**Kcnj13, Inward rectifier potassium channel 13, Mus musculus**

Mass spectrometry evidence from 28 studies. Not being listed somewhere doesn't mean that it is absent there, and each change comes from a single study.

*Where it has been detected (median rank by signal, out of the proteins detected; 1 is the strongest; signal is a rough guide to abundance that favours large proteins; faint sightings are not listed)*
* brain endothelial cells [no. 670 of 4900 (4 studies, 400 to 1500)]
* microglia [no. 1800 of 6000 (4 studies, 1100 to 3400)]
* circle of Willis [no. 1700 of 4000 (1 study)]
* forebrain [no. 2700 of 7600 (1 study)]
* lung tumor [no. 2700 of 5500 (1 study)]
* alveolar type 2 cells [no. 2300 of 3700 (1 study)]
* hippocampus [no. 3600 of 6700 (5 studies, 2600 to 4400)]
* retina [no. 3900 of 7300 (3 studies, 2600 to 4100)]
* cortex [no. 3800 of 6700 (1 study)]
* neural retina [no. 3900 of 6200 (2 studies, 3500 to 4300)]
* sciatic nerve [no. 4300 of 6800 (2 studies, 3900 to 4700)]
* lung [no. 5500 of 9400 (2 studies, 5100 to 5800)]

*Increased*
* sciatic nerve of C57BL/6J mice | 14-week-old vs 4-week-old females | 1.7× (n=3)

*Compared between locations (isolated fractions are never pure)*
* Mus musculus | brain capillary fraction vs whole brain lysate | 3.3× higher (n=4)
* Mus musculus | isolated brain endothelial cells vs full brain tissue | 72× higher (n=4)
* Mus musculus | outer nuclear layer vs photoreceptor segments, in control mice | 3.2× lower (n=6)